== 18-HEPE ==

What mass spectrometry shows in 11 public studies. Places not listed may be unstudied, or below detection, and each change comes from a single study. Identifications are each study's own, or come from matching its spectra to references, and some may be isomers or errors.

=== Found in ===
- blood plasma (Homo sapiens)	3 studies
- blood serum (Mus musculus)	3 studies
- blood serum (Homo sapiens)	1 study
- heart (Mus musculus)	1 study
- lung (Mus musculus)	1 study
- colon (Mus musculus)	1 study
- blood plasma (Mus musculus)	1 study
- colon (Rattus norvegicus)	1 study
- blood plasma (Rattus norvegicus)	1 study

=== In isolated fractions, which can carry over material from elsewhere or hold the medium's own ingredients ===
- bone marrow-derived macrophages, culture medium (Mus musculus)	1 study

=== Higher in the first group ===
- EPA-FFA vs control diet — blood plasma of male F344 Pirc rats — 8.5-fold (n=7)
- low-dose TP-252 vs control diet — blood plasma of male F344 Pirc rats — 15-fold (n=7)
- high-dose TP-252 vs control diet — blood plasma of male F344 Pirc rats — 17-fold (n=7)
- high-dose TP-252 plus naproxen vs control diet — blood plasma of male F344 Pirc rats — 14-fold (n=7)
- SACM (1%, 3 h) vs untreated, wild type — supernatants of polarized bone marrow-derived macrophages from female mice (polarization phenotype not specified per column) — 1.6-fold (n=4)
- EPA-FFA vs control diet — tumor-adjacent normal colon of male F344 Pirc rats — 4.5-fold (n=7)
- low-dose TP-252 vs control diet — tumor-adjacent normal colon of male F344 Pirc rats — 5.1-fold (n=7)
- high-dose TP-252 vs control diet — tumor-adjacent normal colon of male F344 Pirc rats — 27-fold (n=7)
- high-dose TP-252 plus naproxen vs control diet — tumor-adjacent normal colon of male F344 Pirc rats — 11-fold (n=7)

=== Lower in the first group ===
- high-fat diet vs low-fat diet, in wild type — colon of female Pla2g10+/+ mice — 2.7-fold (n=8)